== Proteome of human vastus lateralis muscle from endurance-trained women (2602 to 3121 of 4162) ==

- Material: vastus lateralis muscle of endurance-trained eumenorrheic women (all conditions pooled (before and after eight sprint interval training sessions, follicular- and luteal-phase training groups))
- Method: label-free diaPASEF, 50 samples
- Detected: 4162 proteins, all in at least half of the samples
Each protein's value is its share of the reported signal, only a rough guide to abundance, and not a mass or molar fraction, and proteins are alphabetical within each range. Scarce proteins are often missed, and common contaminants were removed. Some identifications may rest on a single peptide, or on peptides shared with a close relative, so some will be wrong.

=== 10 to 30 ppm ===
ABCB8 (Mitochondrial potassium channel ATP-binding subunit); ABCD1 (ATP-binding cassette sub-family D member 1); ABCD3 (ATP-binding cassette sub-family D member 3); ACBD5 (Acyl-CoA-binding domain-containing protein 5); ACE (Angiotensin-converting enzyme); ACHE (Acetylcholinesterase); ACOT2 (Acyl-coenzyme A thioesterase 2, mitochondrial); ACOT8 (Acyl-coenzyme A thioesterase 8); ACTR10 (Actin-related protein 10); ADAMTS16 (A disintegrin and metalloproteinase with thrombospondin motifs 16); ADD3 (Gamma-adducin); ADISSP (Adipose-secreted signaling protein).
ADO (2-aminoethanethiol dioxygenase); ADPRH (ADP-ribosylhydrolase ARH1); AFDN (Afadin); AGO3 (Protein argonaute-3); AHSP (Alpha-hemoglobin-stabilizing protein); AIP (AH receptor-interacting protein); AMACR (Alpha-methylacyl-CoA racemase); ANP32B (Acidic leucine-rich nuclear phosphoprotein 32 family member B); AP1B1 (AP-1 complex subunit beta-1); AP1M1 (AP-1 complex subunit mu-1); AP2M1 (AP-2 complex subunit mu); AP3B1 (AP-3 complex subunit beta-1).
APIP (Methylthioribulose-1-phosphate dehydratase); AQP1 (Aquaporin-1); ARAF (Serine/threonine-protein kinase A-Raf); ARF5 (ADP-ribosylation factor 5); ARG1 (Arginase-1); ARHGEF10L (Rho guanine nucleotide exchange factor 10-like protein); ARIH2 (E3 ubiquitin-protein ligase ARIH2); ARL2 (ADP-ribosylation factor-like protein 2); ARL8B (ADP-ribosylation factor-like protein 8B); ARPC1A (Actin-related protein 2/3 complex subunit 1A); ARSB (Arylsulfatase B); ASB8 (Ankyrin repeat and SOCS box protein 8).
ASL (Argininosuccinate lyase); ATG4A (Cysteine protease ATG4A); ATG7 (Ubiquitin-like modifier-activating enzyme ATG7); ATG9A (Autophagy-related protein 9A); ATOX1 (Copper transport protein ATOX1); ATP5MC1/ATP5MC3/ATP5MC2 (ATP synthase F(0) complex subunit C1, mitochondrial); ATP6V0A1 (V-type proton ATPase 116 kDa subunit a 1); ATP6V1D (V-type proton ATPase subunit D); ATP6V1E1 (V-type proton ATPase subunit E 1); ATP6V1F (V-type proton ATPase subunit F); ATP8A1 (Phospholipid-transporting ATPase IA); AUP1 (Lipid droplet-regulating VLDL assembly factor AUP1).
BABAM2 (BRISC and BRCA1-A complex member 2); BAG2 (BAG family molecular chaperone regulator 2); BAK1 (Bcl-2 homologous antagonist/killer); BCAP29 (B-cell receptor-associated protein 29); BCAR1 (Breast cancer anti-estrogen resistance protein 1); BCKDHB (2-oxoisovalerate dehydrogenase subunit beta, mitochondrial); BRK1 (Protein BRICK1); BTF3 (Transcription factor BTF3); BTF3L4 (Transcription factor BTF3 homolog 4); C15orf40 (UPF0235 protein C15orf40); C1orf122 (Uncharacterized protein C1orf122); C1orf50 (Uncharacterized protein C1orf50).
C1R (Complement C1r subcomponent); C2orf69 (Mitochondrial protein C2orf69); C8orf82 (UPF0598 protein C8orf82); CARHSP1 (Calcium-regulated heat-stable protein 1); CASTOR2 (Cytosolic arginine sensor for mTORC1 subunit 2); CAV3 (Caveolin-3); CCDC134 (Coiled-coil domain-containing protein 134); CCDC47 (PAT complex subunit CCDC47); CCDC51 (Mitochondrial potassium channel); CCDC9B (Coiled-coil domain-containing protein 9B); CD34 (Hematopoietic progenitor cell antigen CD34); CD38 (ADP-ribosyl cyclase/cyclic ADP-ribose hydrolase 1).
CD63 (CD63 antigen); CD81 (CD81 antigen); CDH5 (Cadherin-5); CDKN1B (Cyclin-dependent kinase inhibitor 1B); CFHR1 (Complement factor H-related protein 1); CFI (Complement factor I); CHDH (Choline dehydrogenase, mitochondrial); CHMP4C (Charged multivesicular body protein 4c); CHMP5 (Charged multivesicular body protein 5); CKAP4 (Cytoskeleton-associated protein 4); CKAP5 (Cytoskeleton-associated protein 5); CNN3 (Calponin-3).
COL5A1 (Collagen alpha-1(V) chain); COLGALT1 (Procollagen galactosyltransferase 1); COPZ1 (Coatomer subunit zeta-1); CORO1C (Coronin-1C); COX15 (Heme A synthase COX15); CPB2 (Carboxypeptidase B2); CPN2 (Carboxypeptidase N subunit 2); CPOX (Oxygen-dependent coproporphyrinogen-III oxidase, mitochondrial); CPSF7 (Cleavage and polyadenylation specificity factor subunit 7); CPTP (Ceramide-1-phosphate transfer protein); CPVL (Probable serine carboxypeptidase CPVL); CRK (Adapter molecule crk).
CYP27A1 (Sterol 26-hydroxylase, mitochondrial); DAZAP1 (DAZ-associated protein 1); DCAF11 (DDB1- and CUL4-associated factor 11); DCAF7 (DDB1- and CUL4-associated factor 7); DCAF8 (DDB1- and CUL4-associated factor 8); DCUN1D1 (DCN1-like protein 1); DDAH2 (Putative hydrolase DDAH2); DDX60 (Probable ATP-dependent RNA helicase DDX60); DENR (Density-regulated protein); DHCR7 (7-dehydrocholesterol reductase); DHRS11 (Dehydrogenase/reductase SDR family member 11); DHX15 (ATP-dependent RNA helicase DHX15).
DIAPH2 (Protein diaphanous homolog 2); DMTN (Dematin); DNAJC7 (DnaJ homolog subfamily C member 7); DOHH (Deoxyhypusine hydroxylase); DTD1 (D-aminoacyl-tRNA deacylase 1); DUSP28 (Dual specificity phosphatase 28); EBF3/EBF1 (Transcription factor COE3); ECM1 (Extracellular matrix protein 1); EDC4 (Enhancer of mRNA-decapping protein 4); EEFSEC (Selenocysteine-specific elongation factor); EFL1 (Elongation factor-like GTPase 1); EGLN1 (Egl nine homolog 1).
EIF1B (Eukaryotic translation initiation factor 1b); EIF2B1 (Translation initiation factor eIF2B subunit alpha); EIF2B2 (Translation initiation factor eIF2B subunit beta); EIF2B4 (Translation initiation factor eIF2B subunit delta); EIF4E2 (Eukaryotic translation initiation factor 4E type 2); ELAC2 (Zinc phosphodiesterase ELAC protein 2); ELN (Elastin); EMILIN1 (EMILIN-1); ENAH (Protein enabled homolog); EPN1 (Epsin-1); EPS15 (Epidermal growth factor receptor substrate 15); ERLIN1 (Erlin-1).
ERO1A (ERO1-like protein alpha); EWSR1 (RNA-binding protein EWS); EXOSC4 (Exosome complex component RRP41); F11R (Junctional adhesion molecule A); FAF1 (FAS-associated factor 1); FAM114A1 (Protein NOXP20); FAM185A (Protein FAM185A); FAM98A (Protein FAM98A); FARS2 (Phenylalanine--tRNA ligase, mitochondrial); FASTKD2 (FAST kinase domain-containing protein 2, mitochondrial); FBXL8 (F-box/LRR-repeat protein 8); FBXO3 (F-box only protein 3).
FBXO40 (F-box only protein 40); FBXO7 (F-box only protein 7); FCGRT (IgG receptor FcRn large subunit p51); FCSK (L-fucose kinase); FDXR (NADPH:adrenodoxin oxidoreductase, mitochondrial); FGGY (FGGY carbohydrate kinase domain-containing protein); FHIT (Bis(5'-adenosyl)-triphosphatase); FILIP1 (Filamin-A-interacting protein 1); FTO (Alpha-ketoglutarate-dependent dioxygenase FTO); FUCA1 (Tissue alpha-L-fucosidase); GALE (UDP-glucose 4-epimerase); GALT (Galactose-1-phosphate uridylyltransferase).
GATAD2B (Transcriptional repressor p66-beta); GBF1 (Golgi-specific brefeldin A-resistance guanine nucleotide exchange factor 1); GCAT (2-amino-3-ketobutyrate coenzyme A ligase, mitochondrial); GET4 (Golgi to ER traffic protein 4 homolog); GFPT1 (Glutamine--fructose-6-phosphate aminotransferase [isomerizing] 1); GGA1 (ADP-ribosylation factor-binding protein GGA1); GGPS1 (Geranylgeranyl pyrophosphate synthase); GK (Glycerol kinase); GLUL (Glutamine synthetase); GMPPA (Mannose-1-phosphate guanylyltransferase regulatory subunit alpha); GMPS (GMP synthase [glutamine-hydrolyzing]); GNA13 (Guanine nucleotide-binding protein subunit alpha-13).
GNG11 (Guanine nucleotide-binding protein G(I)/G(S)/G(O) subunit gamma-11); GNG2 (Guanine nucleotide-binding protein G(I)/G(S)/G(O) subunit gamma-2); GORASP2 (Golgi reassembly-stacking protein 2); GPR89A/GPR89B (Golgi pH regulator A); GRK2 (Beta-adrenergic receptor kinase 1); GTF2I (General transcription factor II-I); GUSB (Beta-glucuronidase); HDAC2 (Histone deacetylase 2); HDDC3 (Guanosine-3',5'-bis(diphosphate) 3'-pyrophosphohydrolase MESH1); HECTD3 (E3 ubiquitin-protein ligase HECTD3); HEXA (Beta-hexosaminidase subunit alpha); HEXB (Beta-hexosaminidase subunit beta).
HKDC1 (Hexokinase HKDC1); HLA-B (HLA class I histocompatibility antigen, B alpha chain); HLA-DRA (HLA class II histocompatibility antigen, DR alpha chain); HMCN1 (Hemicentin-1); HMCN2 (Hemicentin-2); HNRNPL (Heterogeneous nuclear ribonucleoprotein L); HNRNPUL1 (Heterogeneous nuclear ribonucleoprotein U-like protein 1); HOOK3 (Protein Hook homolog 3); HS1BP3 (HCLS1-binding protein 3); HTATSF1 (17S U2 SnRNP complex component HTATSF1); HYCC1 (Hyccin); IGBP1 (Immunoglobulin-binding protein 1).
IGF2R (Cation-independent mannose-6-phosphate receptor); IGHV3-15 (Immunoglobulin heavy variable 3-15); IGKV1-27/IGKV1-8/IGKV1-9 (Immunoglobulin kappa variable 1-27); IGKV1-39/IGKV1D-39 (Immunoglobulin kappa variable 1-39); ILVBL (2-hydroxyacyl-CoA lyase 2); INPP4B (Inositol polyphosphate 4-phosphatase type II); IPO9 (Importin-9); ISCU (Iron-sulfur cluster assembly enzyme ISCU); ISG15 (Ubiquitin-like protein ISG15); ITGA1 (Integrin alpha-1); ITGA6 (Integrin alpha-6); IWS1 (Protein IWS1 homolog).
JUP (Junction plakoglobin); KHDRBS1 (KH domain-containing, RNA-binding, signal transduction-associated protein 1); KIAA1217 (Sickle tail protein homolog); KIF1A (Kinesin-like protein KIF1A); KLHL21 (Kelch-like protein 21); KLHL22 (Kelch-like protein 22); KLHL34 (Kelch-like protein 34); LAMTOR2 (Ragulator complex protein LAMTOR2); LAMTOR3 (Ragulator complex protein LAMTOR3); LARP1 (La-related protein 1); LARS2 (Leucine--tRNA ligase, mitochondrial); LEMD3 (Inner nuclear membrane protein Man1).
LETMD1 (LETM1 domain-containing protein 1); LGALS3BP (Galectin-3-binding protein); LIMA1 (LIM domain and actin-binding protein 1); LIPT2 (Octanoyl-[acyl-carrier-protein]:protein N-octanoyltransferase LIPT2, mitochondrial); LPGAT1 (Acyl-CoA:lysophosphatidylglycerol acyltransferase 1); LRRC14B (Leucine-rich repeat-containing protein 14B); LRRFIP1 (Leucine-rich repeat flightless-interacting protein 1); LSM1 (U6 snRNA-associated Sm-like protein LSm1); LSM6 (U6 snRNA-associated Sm-like protein LSm6); LXN (Latexin); LYRM1 (LYR motif-containing protein 1); LYRM9 (LYR motif-containing protein 9).
MAGOH/MAGOHB (Protein mago nashi homolog); MANF (Mesencephalic astrocyte-derived neurotrophic factor); MAP1S (Microtubule-associated protein 1S); MAP4K4 (Mitogen-activated protein kinase kinase kinase kinase 4); MAP9 (Microtubule-associated protein 9); MAPKAPK2 (MAP kinase-activated protein kinase 2); MARCHF5 (E3 ubiquitin-protein ligase MARCHF5); MARS2 (Methionine--tRNA ligase, mitochondrial); MCAT (Malonyl-CoA-acyl carrier protein transacylase, mitochondrial); MCFD2 (Multiple coagulation factor deficiency protein 2); ME3 (NADP-dependent malic enzyme, mitochondrial); MESD (LRP chaperone MESD).
MFGE8 (Lactadherin); Mgu (Uroporphyrinogen-III synthase); MICOS13 (MICOS complex subunit MIC13); MMGT1 (ER membrane protein complex subunit 5); MMS19 (MMS19 nucleotide excision repair protein homolog); MOCS2 (Molybdopterin synthase catalytic subunit); MON2 (Protein MON2 homolog); MPO (Myeloperoxidase); MRAS (Ras-related protein M-Ras); MRPL2 (Large ribosomal subunit protein uL2m); MRPL27 (Large ribosomal subunit protein bL27m); MRPL45 (Large ribosomal subunit protein mL45).
MRPS14 (Small ribosomal subunit protein uS14m); MRPS18C (Small ribosomal subunit protein bS18m); MRPS30 (Large ribosomal subunit protein mL65); MRPS6 (Small ribosomal subunit protein bS6m); MRPS9 (Small ribosomal subunit protein uS9m); MTMR6 (Phosphatidylinositol-3,5-bisphosphate 3-phosphatase MTMR6); MTURN (Maturin); MYBPC3 (Myosin-binding protein C, cardiac-type); MYCBP (c-Myc-binding protein); MYOC (Myocilin); NAA15 (N-alpha-acetyltransferase 15, NatA auxiliary subunit); NAA25 (N-alpha-acetyltransferase 25, NatB auxiliary subunit).
NCK2 (Cytoplasmic protein NCK2); NCKAP1 (Nck-associated protein 1); NENF (Neudesin); NEU3 (Sialidase-3); NIBAN2 (Protein Niban 2); NRM (Nurim); NRP1 (Neuropilin-1); NSDHL (Sterol-4-alpha-carboxylate 3-dehydrogenase, decarboxylating); NSMCE1 (Non-structural maintenance of chromosomes element 1 homolog); NT5C2 (Cytosolic purine 5'-nucleotidase); NUBPL (Iron-sulfur cluster transfer protein NUBPL); NUDT2 (Bis(5'-nucleosyl)-tetraphosphatase [asymmetrical]).
NUP155 (Nuclear pore complex protein Nup155); NUP205 (Nuclear pore complex protein Nup205); OARD1 (ADP-ribose glycohydrolase OARD1); OAT (Ornithine aminotransferase, mitochondrial); OR2T12 (Olfactory receptor 2T12); OR6C74 (Olfactory receptor 6C74); OSBPL1A (Oxysterol-binding protein-related protein 1); OSBPL8 (Oxysterol-binding protein-related protein 8); OSGEP (tRNA N6-adenosine threonylcarbamoyltransferase); OSTF1 (Osteoclast-stimulating factor 1); OTUD4 (OTU domain-containing protein 4); PALM (Paralemmin-1).
PARL (Presenilin-associated rhomboid-like protein, mitochondrial); PARS2 (Probable proline--tRNA ligase, mitochondrial); PCID2 (PCI domain-containing protein 2); PCNP (PEST proteolytic signal-containing nuclear protein); PCNT (Pericentrin); PDE12 (2',5'-phosphodiesterase 12); PDIA4 (Protein disulfide-isomerase A4); PDXP (Chronophin); PEF1 (Peflin); PEX11B (Peroxisomal membrane protein 11B); PGM2 (Phosphopentomutase); PGS1 (CDP-diacylglycerol--glycerol-3-phosphate 3-phosphatidyltransferase, mitochondrial).
PHYHD1 (Phytanoyl-CoA dioxygenase domain-containing protein 1); PICALM (Phosphatidylinositol-binding clathrin assembly protein); PIGK (GPI-anchor transamidase); PIGS (GPI-anchor transamidase component PIGS); PIGU (GPI-anchor transamidase component PIGU); PIK3CA (Phosphatidylinositol 4,5-bisphosphate 3-kinase catalytic subunit alpha isoform); PIP4K2B (Phosphatidylinositol 5-phosphate 4-kinase type-2 beta); PKN1 (Serine/threonine-protein kinase N1); PLCL1 (Inactive phospholipase C-like protein 1); PLCL2 (Inactive phospholipase C-like protein 2); PLG (Plasminogen); PLIN1 (Perilipin-1).
PLXDC2 (Plexin domain-containing protein 2); PNP (Purine nucleoside phosphorylase); PNPLA2 (Patatin-like phospholipase domain-containing protein 2); PNPLA6 (Patatin-like phospholipase domain-containing protein 6); PODXL (Podocalyxin); POLG2 (DNA polymerase subunit gamma-2); POLR2B (DNA-directed RNA polymerase II subunit RPB2); PON1 (Serum paraoxonase/arylesterase 1); PON2 (Serum paraoxonase/arylesterase 2); PPBP (Platelet basic protein); PPL (Periplakin); PPP2R2D (Serine/threonine-protein phosphatase 2A 55 kDa regulatory subunit B delta isoform).
PPP3CC (Serine/threonine-protein phosphatase 2B catalytic subunit gamma isoform); PRKAG3 (5'-AMP-activated protein kinase subunit gamma-3); PRKCA (Protein kinase C alpha type); PRPF19 (Pre-mRNA-processing factor 19); PSMD10 (26S proteasome non-ATPase regulatory subunit 10); PSME3 (Proteasome activator complex subunit 3); PSMG3 (Proteasome assembly chaperone 3); PSPC1 (Paraspeckle component 1); PTBP1 (Polypyrimidine tract-binding protein 1); PTPN23 (Tyrosine-protein phosphatase non-receptor type 23); PTPRG (Receptor-type tyrosine-protein phosphatase gamma); PURB (Transcriptional regulator protein Pur-beta).
PVALB (Parvalbumin alpha); PYROXD2 (Pyridine nucleotide-disulfide oxidoreductase domain-containing protein 2); RAB23 (Ras-related protein Rab-23); RAB24 (Ras-related protein Rab-24); RAB9A (Ras-related protein Rab-9A); RABEP1 (Rab GTPase-binding effector protein 1); RABGEF1 (Rab5 GDP/GTP exchange factor); RABGGTB (Geranylgeranyl transferase type-2 subunit beta); RABL6 (Rab-like protein 6); RAC1 (Ras-related C3 botulinum toxin substrate 1); RBM14 (RNA-binding protein 14); RBM39 (RNA-binding protein 39).
RBM8A (RNA-binding protein 8A); RCC1L (RCC1-like G exchanging factor-like protein); RCN2 (Reticulocalbin-2); RCSD1 (CapZ-interacting protein); RELA (Transcription factor p65); RER1 (Protein RER1); RETREG3 (Reticulophagy regulator 3); RHCE/RHD (Blood group Rh(CE) polypeptide); RHOG (Rho-related GTP-binding protein RhoG); RNF114 (E3 ubiquitin-protein ligase RNF114); RNF146 (E3 ubiquitin-protein ligase RNF146); RNPEPL1 (Aminopeptidase RNPEPL1).
RO60 (RNA-binding protein RO60); ROMO1 (Reactive oxygen species modulator 1); RPRD1B (Regulation of nuclear pre-mRNA domain-containing protein 1B); RPS29 (Small ribosomal subunit protein uS14); RRAGD (Ras-related GTP-binding protein D); RRM2B (Ribonucleoside-diphosphate reductase subunit M2 B); RSL1D1 (Ribosomal L1 domain-containing protein 1); S100A16 (Protein S100-A16); SBF1 (Myotubularin-related protein 5); SCO2 (Protein SCO2 homolog, mitochondrial); SDHAF2 (Succinate dehydrogenase assembly factor 2, mitochondrial); SDHAF4 (Succinate dehydrogenase assembly factor 4, mitochondrial).
SEC23IP (SEC23-interacting protein); SEC24B (Protein transport protein Sec24B); SEC61G (Protein transport protein Sec61 subunit gamma); SELENOT (Thioredoxin reductase-like selenoprotein T); SEPTIN10 (Septin-10); SERPINA5 (Plasma serine protease inhibitor); SERPINA7 (Thyroxine-binding globulin); SERPINB9 (Serpin B9); SF3A3 (Splicing factor 3A subunit 3); SFXN4 (Sideroflexin-4); SGPL1 (Sphingosine-1-phosphate lyase 1); SH3BGRL2 (SH3 domain-binding glutamic acid-rich-like protein 2).
SIL1 (Nucleotide exchange factor SIL1); SIRT2 (NAD-dependent protein deacetylase sirtuin-2); SLC25A10 (Mitochondrial dicarboxylate carrier); SLC35B1 (Solute carrier family 35 member B1); SLC41A3 (Solute carrier family 41 member 3); SMAD9 (Mothers against decapentaplegic homolog 9); SMIM12 (Small integral membrane protein 12); SNAP29 (Synaptosomal-associated protein 29); SNRNP200 (U5 small nuclear ribonucleoprotein 200 kDa helicase); SNRNP40 (U5 small nuclear ribonucleoprotein 40 kDa protein); SNRPA1 (U2 small nuclear ribonucleoprotein A'); SNU13 (NHP2-like protein 1).
SNX1 (Sorting nexin-1); SNX17 (Sorting nexin-17); SNX18 (Sorting nexin-18); SPATA20 (Spermatogenesis-associated protein 20); SPCS3 (Signal peptidase complex subunit 3); SPPL2A (Signal peptide peptidase-like 2A); SRA1 (Steroid receptor RNA activator 1); SRP72 (Signal recognition particle subunit SRP72); SRRM2 (Serine/arginine repetitive matrix protein 2); SRSF9 (Serine/arginine-rich splicing factor 9); SSR1 (Translocon-associated protein subunit alpha); STARD10 (START domain-containing protein 10).
STARD7 (StAR-related lipid transfer protein 7, mitochondrial); STAU1 (Double-stranded RNA-binding protein Staufen homolog 1); STK24 (Serine/threonine-protein kinase 24); STK25 (Serine/threonine-protein kinase 25); STRN (Striatin); SUGP2 (SURP and G-patch domain-containing protein 2); SULT1A3/SULT1A4 (Sulfotransferase 1A3); TAP1 (Antigen peptide transporter 1); TAP2 (Antigen peptide transporter 2); TAX1BP3 (Tax1-binding protein 3); TBCC (Tubulin-specific chaperone C); TBCE (Tubulin-specific chaperone E).
TCEA3 (Transcription elongation factor A protein 3); TCERG1 (Transcription elongation regulator 1); TES (Testin); THRAP3 (Thyroid hormone receptor-associated protein 3); TIMM10 (Mitochondrial import inner membrane translocase subunit Tim10); TIMM29 (Mitochondrial import inner membrane translocase subunit Tim29); TIMMDC1 (Complex I assembly factor TIMMDC1, mitochondrial); TJP1 (Tight junction protein 1); TKT (Transketolase); TM6SF1 (Transmembrane 6 superfamily member 1); TMED1 (Transmembrane emp24 domain-containing protein 1); TMED2 (Transmembrane emp24 domain-containing protein 2).
TMED5 (Transmembrane emp24 domain-containing protein 5); TMEM126B (Complex I assembly factor TMEM126B, mitochondrial); TMEM201 (Transmembrane protein 201); TMEM256 (Transmembrane protein 256); TMEM63B (Mechanosensitive cation channel TMEM63B); TMX4 (Thioredoxin-related transmembrane protein 4); TNKS1BP1 (182 kDa tankyrase-1-binding protein); TNS2 (Tensin-2); TOP2B (DNA topoisomerase 2-beta); TPMT (Thiopurine S-methyltransferase); TPR (Nucleoprotein TPR); TRA2A (Transformer-2 protein homolog alpha).
TRAPPC5 (Trafficking protein particle complex subunit 5); TSPO (Translocator protein); TTC1 (Tetratricopeptide repeat protein 1); TTC9 (Tetratricopeptide repeat protein 9A); TUBAL3 (Tubulin alpha chain-like 3); TUBG1 (Tubulin gamma-1 chain); TXNIP (Thioredoxin-interacting protein); UACA (Uveal autoantigen with coiled-coil domains and ankyrin repeats); UBA5 (Ubiquitin-like modifier-activating enzyme 5); UBAP2 (Ubiquitin-associated protein 2); UBE2B (Ubiquitin-conjugating enzyme E2 B); UBE2O ((E3-independent) E2 ubiquitin-conjugating enzyme).
UBE4A (Ubiquitin conjugation factor E4 A); UBQLN1 (Ubiquilin-1); UQCC3 (Ubiquinol-cytochrome-c reductase complex assembly factor 3); USP10 (Ubiquitin carboxyl-terminal hydrolase 10); VAC14 (Protein VAC14 homolog); VAMP3 (Vesicle-associated membrane protein 3); VAMP7 (Vesicle-associated membrane protein 7); VPS36 (Vacuolar protein-sorting-associated protein 36); VPS37A (Vacuolar protein sorting-associated protein 37A); VPS45 (Vacuolar protein sorting-associated protein 45); VWA1 (von Willebrand factor A domain-containing protein 1); WASH3P/WASH2P (Putative WAS protein family homolog 3).
WASHC5 (WASH complex subunit 5); WDR13 (WD repeat-containing protein 13); WDR44 (WD repeat-containing protein 44); WIPI1 (WD repeat domain phosphoinositide-interacting protein 1); WLS (Protein wntless homolog); WNK2 (Serine/threonine-protein kinase WNK2); XPNPEP3 (Xaa-Pro aminopeptidase 3); XPO7 (Exportin-7); YAP1 (Transcriptional coactivator YAP1); YIF1B (Protein YIF1B); ZC3H15 (Zinc finger CCCH domain-containing protein 15); ZW10 (Centromere/kinetochore protein zw10 homolog).
ZYG11B (Protein zyg-11 homolog B).

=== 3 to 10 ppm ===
ACLY (ATP-citrate synthase); ADI1 (Acireductone dioxygenase); AGPS (Alkyldihydroxyacetonephosphate synthase, peroxisomal); AP3D1 (AP-3 complex subunit delta-1); ATG4B (Cysteine protease ATG4B); BABAM1 (BRISC and BRCA1-A complex member 1); BLOC1S4 (Biogenesis of lysosome-related organelles complex 1 subunit 4); CC2D1B (Coiled-coil and C2 domain-containing protein 1B); DBNL (Drebrin-like protein); DENND10 (DENN domain-containing protein 10); DGKZ (Diacylglycerol kinase zeta); GDE1 (Glycerophosphodiester phosphodiesterase 1); HACD3 (Very-long-chain (3R)-3-hydroxyacyl-CoA dehydratase 3); HOMER3 (Homer protein homolog 3); HSPA4L (Heat shock 70 kDa protein 4L); IGFBP7 (Insulin-like growth factor-binding protein 7); METTL13 (eEF1A lysine and N-terminal methyltransferase); MLF2 (Myeloid leukemia factor 2); NT5DC1 (5'-nucleotidase domain-containing protein 1); NT5DC3 (5'-nucleotidase domain-containing protein 3); PNN (Pinin); PPP1R3C (Protein phosphatase 1 regulatory subunit 3C).
PPP6R3 (Serine/threonine-protein phosphatase 6 regulatory subunit 3); PREPL (Prolyl endopeptidase-like); PRPF31 (U4/U6 small nuclear ribonucleoprotein Prp31); PTK2 (Focal adhesion kinase 1); PYM1 (Partner of Y14 and mago); RSPO3 (R-spondin-3); SF1 (Splicing factor 1); SHOC2 (Leucine-rich repeat protein SHOC-2); SLTM (SAFB-like transcription modulator); TBC1D19 (TBC1 domain family member 19); THEM4 (Acyl-coenzyme A thioesterase THEM4); TMED7 (Transmembrane emp24 domain-containing protein 7); TMEM223 (Transmembrane protein 223); TP53RK (EKC/KEOPS complex subunit TP53RK); TRIM63 (E3 ubiquitin-protein ligase TRIM63); TTLL12 (Tubulin--tyrosine ligase-like protein 12); UFSP2 (Ufm1-specific protease 2).